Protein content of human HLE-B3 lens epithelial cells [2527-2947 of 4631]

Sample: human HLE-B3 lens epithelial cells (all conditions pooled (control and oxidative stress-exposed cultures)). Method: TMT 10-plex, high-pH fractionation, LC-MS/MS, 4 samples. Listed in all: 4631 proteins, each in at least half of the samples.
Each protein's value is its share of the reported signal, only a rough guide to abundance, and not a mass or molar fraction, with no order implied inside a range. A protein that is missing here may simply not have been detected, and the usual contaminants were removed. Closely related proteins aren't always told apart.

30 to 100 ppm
AATF (Protein AATF); ABCB7 (Iron-sulfur clusters transporter ABCB7, mitochondrial); ABCC1 (Multidrug resistance-associated protein 1); ABCF3 (ATP-binding cassette sub-family F member 3); ACAD8 (Isobutyryl-CoA dehydrogenase, mitochondrial); ACSS3 (Acyl-CoA synthetase short-chain family member 3, mitochondrial); ACTR1B (Beta-centractin); ADD3 (Gamma-adducin); AFAP1 (Actin filament-associated protein 1); AKAP17A (A-kinase anchor protein 17A); ALG9 (Alpha-1,2-mannosyltransferase ALG9); ANO10 (Anoctamin-10); ANO6 (Anoctamin-6); AP3M2 (AP-3 complex subunit mu-2); ARF4 (ADP-ribosylation factor 4); ARHGAP35 (Rho GTPase-activating protein 35); ARHGEF11 (Rho guanine nucleotide exchange factor 11); ARHGEF12 (Rho guanine nucleotide exchange factor 12); ARID1B (AT-rich interactive domain-containing protein 1B); ARMT1 (Damage-control phosphatase ARMT1); ATAD1 (Outer mitochondrial transmembrane helix translocase); ATE1 (Arginyl-tRNA--protein transferase 1); ATF2 (Cyclic AMP-dependent transcription factor ATF-2); ATG16L1 (Autophagy-related protein 16-1).
ATG5 (Autophagy protein 5); ATG7 (Ubiquitin-like modifier-activating enzyme ATG7); ATP5MG (ATP synthase F(0) complex subunit g, mitochondrial); ATP5PD (ATP synthase peripheral stalk subunit d, mitochondrial); ATP6V1H (V-type proton ATPase subunit H); AUP1 (Lipid droplet-regulating VLDL assembly factor AUP1); B2M (Beta-2-microglobulin); BAG6 (Large proline-rich protein BAG6); BAX (Apoptosis regulator BAX); BAZ1A (Bromodomain adjacent to zinc finger domain protein 1A); BIRC6 (Dual E2 ubiquitin-conjugating enzyme/E3 ubiquitin-protein ligase BIRC6); BLVRB (Flavin reductase (NADPH)); BMP2K (BMP-2-inducible protein kinase); BMS1 (Ribosome biogenesis protein BMS1 homolog); BTBD1 (BTB/POZ domain-containing protein 1); BUD13 (BUD13 homolog); BYSL (Bystin); CAMSAP1 (Calmodulin-regulated spectrin-associated protein 1); CANT1 (Soluble calcium-activated nucleotidase 1); CBX1 (Chromobox protein homolog 1); CCZ1/CCZ1B (Vacuolar fusion protein CCZ1 homolog); CD9 (CD9 antigen); CDC16 (Cell division cycle protein 16 homolog); CDC23 (Cell division cycle protein 23 homolog).
CDC42BPA (Serine/threonine-protein kinase MRCK alpha); CDK16/CDK18 (Cyclin-dependent kinase 16); CDK7 (Cyclin-dependent kinase 7); CEMIP2 (Cell surface hyaluronidase CEMIP2); CEP55 (Centrosomal protein of 55 kDa); CEP97 (Centrosomal protein of 97 kDa); CFAP298 (Cilia- and flagella-associated protein 298); CHAF1A (Chromatin assembly factor 1 subunit A); CHMP5 (Charged multivesicular body protein 5); CIAPIN1 (Anamorsin); CLTB (Clathrin light chain B); CMSS1 (Protein CMSS1); COG7 (Conserved oligomeric Golgi complex subunit 7); COL16A1 (Collagen alpha-1(XVI) chain); COL3A1 (Collagen alpha-1(III) chain); COL6A1 (Collagen alpha-1(VI) chain); COL7A1 (Collagen alpha-1(VII) chain); CPNE2 (Copine-2); CRIP2 (Cysteine-rich protein 2); CTBS (Di-N-acetylchitobiase); CTSA (Lysosomal protective protein); CTSL/CTSL3P (Procathepsin L); CUL4A (Cullin-4A); CWF19L1 (CWF19-like protein 1).
DARS2 (Aspartate--tRNA ligase, mitochondrial); DCP1A (mRNA-decapping enzyme 1A); DCTN3 (Dynactin subunit 3); DCTN4 (Dynactin subunit 4); DCUN1D5 (DCN1-like protein 5); DDX10 (Probable ATP-dependent RNA helicase DDX10); DDX20 (Probable ATP-dependent RNA helicase DDX20); DDX41 (Probable ATP-dependent RNA helicase DDX41); DDX51 (ATP-dependent RNA helicase DDX51); DDX56 (Probable ATP-dependent RNA helicase DDX56); DGCR8 (Microprocessor complex subunit DGCR8); DGKA (Diacylglycerol kinase alpha); DHODH (Dihydroorotate dehydrogenase (quinone), mitochondrial); DHRSX (Polyprenol dehydrogenase); DIP2B (Disco-interacting protein 2 homolog B); DNAAF5 (Dynein axonemal assembly factor 5); DNAJB6 (DnaJ homolog subfamily B member 6); DNMT3A (DNA (cytosine-5)-methyltransferase 3A); DNTTIP2 (Deoxynucleotidyltransferase terminal-interacting protein 2); DVL2 (Segment polarity protein dishevelled homolog DVL-2); ECM1 (Extracellular matrix protein 1); EDEM3 (ER degradation-enhancing alpha-mannosidase-like protein 3); EED (Polycomb protein EED); EHHADH (Peroxisomal bifunctional enzyme).
EHMT2 (Histone-lysine N-methyltransferase EHMT2); EIF2B5 (Translation initiation factor eIF2B subunit epsilon); EIF2D (Eukaryotic translation initiation factor 2D); EIF3K (Eukaryotic translation initiation factor 3 subunit K); ELMO2 (Engulfment and cell motility protein 2); ELP1 (Elongator complex protein 1); EPC1 (Enhancer of polycomb homolog 1); EPN1 (Epsin-1); ERI1 (3'-5' exoribonuclease 1); ESS2 (Splicing factor ESS-2 homolog); EXD2 (Exonuclease 3'-5' domain-containing protein 2); EXOSC1 (Exosome complex component CSL4); EXOSC4 (Exosome complex component RRP41); EXOSC5 (Exosome complex component RRP46); EXOSC6 (Exosome complex component MTR3); EXOSC7 (Exosome complex component RRP42); FARSA (Phenylalanine--tRNA ligase alpha subunit); FHOD1 (FH1/FH2 domain-containing protein 1); FKBP8 (Peptidyl-prolyl cis-trans isomerase FKBP8); FMNL3 (Formin-like protein 3); FNBP1 (Formin-binding protein 1); FNBP4 (Formin-binding protein 4); FNDC3A (Fibronectin type-III domain-containing protein 3A); FOSL1 (Fos-related antigen 1).
FOXO3/FOXO6/FOXO1 (Forkhead box protein O3); FUT8 (Alpha-(1,6)-fucosyltransferase); FYCO1 (FYVE and coiled-coil domain-containing protein 1); GALNS (N-acetylgalactosamine-6-sulfatase); GALNT1 (Polypeptide N-acetylgalactosaminyltransferase 1); GCDH (Glutaryl-CoA dehydrogenase, mitochondrial); GDAP1 (Ganglioside-induced differentiation-associated protein 1); GGCT (Gamma-glutamylcyclotransferase); GLA (Alpha-galactosidase A); GLT8D1 (Glycosyltransferase 8 domain-containing protein 1); GNA11 (Guanine nucleotide-binding protein subunit alpha-11); GNAI3 (Guanine nucleotide-binding protein G(i) subunit alpha-3); GNG12 (Guanine nucleotide-binding protein G(I)/G(S)/G(O) subunit gamma-12); GNL1 (Guanine nucleotide-binding protein-like 1); GNPTAB (N-acetylglucosamine-1-phosphotransferase subunits alpha/beta); GOLM1 (Golgi membrane protein 1); GOLPH3 (Golgi phosphoprotein 3); GORASP2 (Golgi reassembly-stacking protein 2); GPATCH11 (G patch domain-containing protein 11); GPATCH4 (G patch domain-containing protein 4); GPRC5A (Retinoic acid-induced protein 3); GPT2 (Alanine aminotransferase 2); GRB2 (Growth factor receptor-bound protein 2); GSDMD (Gasdermin-D).
GSTK1 (Glutathione S-transferase kappa 1); GTF2H4 (General transcription factor IIH subunit 4); GTF3C2 (General transcription factor 3C polypeptide 2); HDGFL3 (Hepatoma-derived growth factor-related protein 3); HEATR3 (HEAT repeat-containing protein 3); HEG1 (Protein HEG homolog 1); HERC2 (E3 ubiquitin-protein ligase HERC2); HIRA (Protein HIRA); HK2 (Hexokinase-2); HM13 (Signal peptide peptidase); HPF1 (Histone PARylation factor 1); HS1BP3 (HCLS1-binding protein 3); HSD17B12 (Very-long-chain 3-oxoacyl-CoA reductase); HSPG2 (Basement membrane-specific heparan sulfate proteoglycan core protein); IGF1R (Insulin-like growth factor 1 receptor); IGSF8 (Immunoglobulin superfamily member 8); IKBKB (Inhibitor of nuclear factor kappa-B kinase subunit beta); INF2 (Inverted formin-2); INPPL1 (Phosphatidylinositol 3,4,5-trisphosphate 5-phosphatase 2); INTS10 (Integrator complex subunit 10); INTS12 (Integrator complex subunit 12); IPO11 (Importin-11); ITGA2 (Integrin alpha-2); ITPR1 (Inositol 1,4,5-trisphosphate-gated calcium channel ITPR1).
ITSN2 (Intersectin-2); JAGN1 (Protein jagunal homolog 1); KEAP1 (Kelch-like ECH-associated protein 1); KIAA0319L (Dyslexia-associated protein KIAA0319-like protein); KIF18B (Kinesin-like protein KIF18B); KIF20B (Kinesin-like protein KIF20B); KIF21A (Kinesin-like protein KIF21A); KIN (DNA/RNA-binding protein KIN17); KLC4 (Kinesin light chain 4); KPNA1 (Importin subunit alpha-5); KYAT3 (Kynurenine--oxoglutarate transaminase 3); LAMTOR3 (Ragulator complex protein LAMTOR3); LARP4 (La-related protein 4); LAS1L (Ribosomal biogenesis protein LAS1L); LGMN (Legumain); LNPK (Endoplasmic reticulum junction formation protein lunapark); LRCH1 (Leucine-rich repeat and calponin homology domain-containing protein 1); LTBP3 (Latent-transforming growth factor beta-binding protein 3); M6PR (Cation-dependent mannose-6-phosphate receptor); MACROH2A1 (Core histone macro-H2A.1); MAFG (Transcription factor MafG); MAIP1 (m-AAA protease-interacting protein 1, mitochondrial); MAN1A2 (Mannosyl-oligosaccharide 1,2-alpha-mannosidase IB); MAP2K3 (Dual specificity mitogen-activated protein kinase kinase 3).
MAPK14 (Mitogen-activated protein kinase 14); MAPK3 (Mitogen-activated protein kinase 3); MARK3/MARK1 (MAP/microtubule affinity-regulating kinase 3); MAX (Protein max); MB21D2 (Nucleotidyltransferase MB21D2); MCCC1 (Methylcrotonoyl-CoA carboxylase subunit alpha, mitochondrial); MCU (Calcium uniporter protein, mitochondrial); MED17 (Mediator of RNA polymerase II transcription subunit 17); MED24 (Mediator of RNA polymerase II transcription subunit 24); MED27 (Mediator of RNA polymerase II transcription subunit 27); MELK (Maternal embryonic leucine zipper kinase); METTL16 (RNA N(6)-adenosine-methyltransferase METTL16); MFN2 (Mitofusin-2); MGAT2 (Alpha-1,6-mannosyl-glycoprotein 2-beta-N-acetylglucosaminyltransferase); MIA2 (Melanoma inhibitory activity protein 2); MIER1 (Mesoderm induction early response protein 1); MIOS (GATOR2 complex protein MIOS); MLLT1 (Protein ENL); MPZL1 (Myelin protein zero-like protein 1); MRGBP (MRG/MORF4L-binding protein); MRPL10 (Large ribosomal subunit protein uL10m); MRPL33 (Large ribosomal subunit protein bL33m); MRPL40 (Large ribosomal subunit protein mL40); MRPL44 (Large ribosomal subunit protein mL44).
MRPL58 (Large ribosomal subunit protein mL62); MRPS18A (Large ribosomal subunit protein mL66); MRPS26 (Small ribosomal subunit protein mS26); MRPS31 (Small ribosomal subunit protein mS31); MRTFB/MRTFA/MYOCD (Myocardin-related transcription factor B); MSH3 (DNA mismatch repair protein Msh3); MSI2 (RNA-binding protein Musashi homolog 2); MT1X/MT2A/MT1G (Metallothionein-1X); MTCH1 (Mitochondrial carrier homolog 1); MTCH2 (Mitochondrial carrier homolog 2); MTX1 (Metaxin-1); MX1/MX2 (Interferon-induced GTP-binding protein Mx1); MYL6 (Myosin light polypeptide 6); MYO19 (Unconventional myosin-XIX); NCOA7 (Nuclear receptor coactivator 7); NDC1 (Nucleoporin NDC1); NDRG3 (Protein NDRG3); NDUFA8 (NADH dehydrogenase [ubiquinone] 1 alpha subcomplex subunit 8); NDUFAF1 (Complex I intermediate-associated protein 30, mitochondrial); NEDD4L (E3 ubiquitin-protein ligase NEDD4-like); NFXL1 (NF-X1-type zinc finger protein NFXL1); NHERF1 (Na(+)/H(+) exchange regulatory cofactor NHE-RF1); NIFK (MKI67 FHA domain-interacting nucleolar phosphoprotein); NIPSNAP2 (Protein NipSnap homolog 2).
NKRF (NF-kappa-B-repressing factor); NMD3 (60S ribosomal export protein NMD3); NMT2 (Glycylpeptide N-tetradecanoyltransferase 2); NOC3L (Nucleolar complex protein 3 homolog); NOC4L (Nucleolar complex protein 4 homolog); NOL6 (Nucleolar protein 6); NOP16 (Nucleolar protein 16); NOP9 (Nucleolar protein 9); NSA2 (Ribosome biogenesis protein NSA2 homolog); NSD2 (Histone-lysine N-methyltransferase NSD2); NSD3 (Histone-lysine N-methyltransferase NSD3); NSFL1C (NSFL1 cofactor p47); NT5C2 (Cytosolic purine 5'-nucleotidase); NT5C3A (Cytosolic 5'-nucleotidase 3A); NT5DC3 (5'-nucleotidase domain-containing protein 3); NUCB1 (Nucleobindin-1); NUDT9 (ADP-ribose pyrophosphatase, mitochondrial); NUP35 (Nucleoporin NUP35); NUP62 (Nuclear pore glycoprotein p62); NUTF2 (Nuclear transport factor 2); NXN (Nucleoredoxin); OGA (Protein O-GlcNAcase); ORC4 (Origin recognition complex subunit 4); PAAF1 (Proteasomal ATPase-associated factor 1).
PACSIN3 (Protein kinase C and casein kinase substrate in neurons protein 3); PAIP1 (Polyadenylate-binding protein-interacting protein 1); PANK4 (4'-phosphopantetheine phosphatase); PARN (Poly(A)-specific ribonuclease PARN); PATL1 (Protein PAT1 homolog 1); PAXBP1 (PAX3- and PAX7-binding protein 1); PCDHGB4/PCDHGB7/PCDHGB3/… (Protocadherin gamma-B4); PCF11 (Pre-mRNA cleavage complex 2 protein Pcf11); PDXK (Pyridoxal kinase); PEAK1 (Inactive tyrosine-protein kinase PEAK1); PIGK (GPI-anchor transamidase); PIK3C2A (Phosphatidylinositol 4-phosphate 3-kinase C2 domain-containing subunit alpha); PIK3R4 (Phosphoinositide 3-kinase regulatory subunit 4); PIP4K2B (Phosphatidylinositol 5-phosphate 4-kinase type-2 beta); PITHD1 (PITH domain-containing protein 1); PLCG1 (1-phosphatidylinositol 4,5-bisphosphate phosphodiesterase gamma-1); PLIN4 (Perilipin-4); PLXNA1 (Plexin-A1); PNKP (Bifunctional polynucleotide phosphatase/kinase); POGLUT1 (Protein O-glucosyltransferase 1); POLR1F (DNA-directed RNA polymerase I subunit RPA43); POLR2C (DNA-directed RNA polymerase II subunit RPB3); POM121 (Nuclear envelope pore membrane protein POM 121); POP4 (Ribonuclease P protein subunit p29).
PPIL1 (Peptidyl-prolyl cis-trans isomerase-like 1); PPM1B (Protein phosphatase 1B); PPM1F (Protein phosphatase 1F); PPP2R2A (Serine/threonine-protein phosphatase 2A 55 kDa regulatory subunit B alpha isoform); PPP4R3B (Serine/threonine-protein phosphatase 4 regulatory subunit 3B); PRPF38A (Pre-mRNA-splicing factor 38A); PRPF39 (Pre-mRNA-processing factor 39); PRPS2 (Ribose-phosphate pyrophosphokinase 2); PRR12 (Proline-rich protein 12); PRRC2B (Protein PRRC2B); PSME4 (Proteasome activator complex subunit 4); PTGFRN (Prostaglandin F2 receptor negative regulator); PTPN13 (Tyrosine-protein phosphatase non-receptor type 13); PTPN23 (Tyrosine-protein phosphatase non-receptor type 23); PTPRA (Receptor-type tyrosine-protein phosphatase alpha); Q6ZSR9 (Uncharacterized protein FLJ45252); QSER1 (Glutamine and serine-rich protein 1); RAB21 (Ras-related protein Rab-21); RAB24 (Ras-related protein Rab-24); RAB34 (Ras-related protein Rab-34); RAB5A (Ras-related protein Rab-5A); RABGGTB (Geranylgeranyl transferase type-2 subunit beta); RAD18 (E3 ubiquitin-protein ligase RAD18); RANBP9 (Ran-binding protein 9).
RAP1A (Ras-related protein Rap-1A); RBBP7 (Histone-binding protein RBBP7); RBM12B (RNA-binding protein 12B); RBM3 (RNA-binding protein 3); RBM8A (RNA-binding protein 8A); RELA (Transcription factor p65); RELB (Transcription factor RelB); RETSAT (All-trans-retinol 13,14-reductase); RFT1 (Man(5)GlcNAc(2)-PP-dolichol translocation protein RFT1); RHOB (Rho-related GTP-binding protein RhoB); RNF213 (E3 ubiquitin-protein ligase RNF213); RPP40 (Ribonuclease P protein subunit p40); RPS28 (Small ribosomal subunit protein eS28); RPS29 (Small ribosomal subunit protein uS14); RPTOR (Regulatory-associated protein of mTOR); RPUSD2 (Pseudouridylate synthase RPUSD2); RRAS (Ras-related protein R-Ras); RSRC1 (Serine/Arginine-related protein 53); SAP130 (Histone deacetylase complex subunit SAP130); SAP30 (Histone deacetylase complex subunit SAP30); SARDH (Sarcosine dehydrogenase, mitochondrial); SARS2 (Serine--tRNA ligase, mitochondrial); SCAF8 (SR-related and CTD-associated factor 8); SCAMP3 (Secretory carrier-associated membrane protein 3).
SDE2 (Splicing regulator SDE2); SEC24D (Protein transport protein Sec24D); SEPHS1 (Selenide, water dikinase 1); SETD2 (Histone-lysine N-methyltransferase SETD2); SETD3 (Actin-histidine N-methyltransferase); SH3GLB1 (Endophilin-B1); SH3KBP1 (SH3 domain-containing kinase-binding protein 1); SIRT1 (NAD-dependent protein deacetylase sirtuin-1); SLC12A2 (Solute carrier family 12 member 2); SLC25A23 (Mitochondrial adenyl nucleotide antiporter SLC25A23); SLC27A4 (Long-chain fatty acid transport protein 4); SLC35B2 (Adenosine 3'-phospho 5'-phosphosulfate transporter 1); SLC44A1 (Choline transporter-like protein 1); SLFN5 (Schlafen family member 5); SLIRP (SRA stem-loop-interacting RNA-binding protein, mitochondrial); SMAD5/SMAD1 (Mothers against decapentaplegic homolog 5); SNCB/SNCA (Beta-synuclein); SNRPB2 (U2 small nuclear ribonucleoprotein B''); SNRPD1 (Small nuclear ribonucleoprotein Sm D1); SNRPD3 (Small nuclear ribonucleoprotein Sm D3); SNX12 (Sorting nexin-12); SNX4 (Sorting nexin-4); SORD (Sorbitol dehydrogenase); SPDL1 (Protein Spindly).
SPTY2D1 (Protein SPT2 homolog); SRFBP1 (Serum response factor-binding protein 1); SRGAP2/SRGAP2B/SRGAP2C (SLIT-ROBO Rho GTPase-activating protein 2); SRSF2 (Serine/arginine-rich splicing factor 2); SSU72 (RNA polymerase II subunit A C-terminal domain phosphatase SSU72); STRIP1 (Striatin-interacting protein 1); SUGP1 (SURP and G-patch domain-containing protein 1); SURF6 (Surfeit locus protein 6); SUSD5 (Sushi domain-containing protein 5); TAP1 (Antigen peptide transporter 1); TBC1D13 (TBC1 domain family member 13); TBC1D2 (TBC1 domain family member 2A); TBC1D4 (TBC1 domain family member 4); TDRKH (Tudor and KH domain-containing protein); TERF2 (Telomeric repeat-binding factor 2); TFG (Protein TFG); TGFBI (Transforming growth factor-beta-induced protein ig-h3); THBS1 (Thrombospondin-1); THUMPD3 (tRNA (guanine(6)-N(2))-methyltransferase THUMP3); THY1 (Thy-1 membrane glycoprotein); TIMM21 (Mitochondrial import inner membrane translocase subunit Tim21); TIMM29 (Mitochondrial import inner membrane translocase subunit Tim29); TM9SF1 (Transmembrane 9 superfamily member 1); TMED5 (Transmembrane emp24 domain-containing protein 5).
TMEM63A (Mechanosensitive cation channel TMEM63A); TOR1A (Torsin-1A); TPBG (Trophoblast glycoprotein); TRMT10A (tRNA methyltransferase 10 homolog A); TTC19 (Tetratricopeptide repeat protein 19, mitochondrial); TTC5 (Tetratricopeptide repeat protein 5); TTK (Dual specificity protein kinase TTK); TUSC3 (Dolichyl-diphosphooligosaccharide--protein glycosyltransferase subunit TUSC3); TXLNG (Gamma-taxilin); TXNDC12 (Thioredoxin domain-containing protein 12); TXNDC9 (Thioredoxin domain-containing protein 9); UBE2D2/UBE2D3/UBE2D4/… (Ubiquitin-conjugating enzyme E2 D2); UBR1 (E3 ubiquitin-protein ligase UBR1); UCHL5 (Ubiquitin carboxyl-terminal hydrolase isozyme L5); UGGT2 (UDP-glucose:glycoprotein glucosyltransferase 2); UTP4 (U3 small nucleolar RNA-associated protein 4 homolog); VPS36 (Vacuolar protein-sorting-associated protein 36); VPS39 (Vam6/Vps39-like protein); VPS45 (Vacuolar protein sorting-associated protein 45); WARS2 (Tryptophan--tRNA ligase, mitochondrial); WASH3P/WASH2P/WASHC1 (Putative WAS protein family homolog 3); WASL (Actin nucleation-promoting factor WASL); WDFY1 (WD repeat and FYVE domain-containing protein 1); WIZ (Protein Wiz).
WRNIP1 (ATPase WRNIP1); YIPF3 (Protein YIPF3); YJU2 (Splicing factor YJU2); YTHDF2 (YTH domain-containing family protein 2); ZC2HC1A (Zinc finger C2HC domain-containing protein 1A); ZCCHC8 (Zinc finger CCHC domain-containing protein 8); ZMYM2 (Zinc finger MYM-type protein 2); ZMYM3 (Zinc finger MYM-type protein 3); ZMYM4 (Zinc finger MYM-type protein 4); ZNF185 (Zinc finger protein 185); ZNF300 (Zinc finger protein 300); ZNF598 (E3 ubiquitin-protein ligase ZNF598); ZNF609 (Zinc finger protein 609).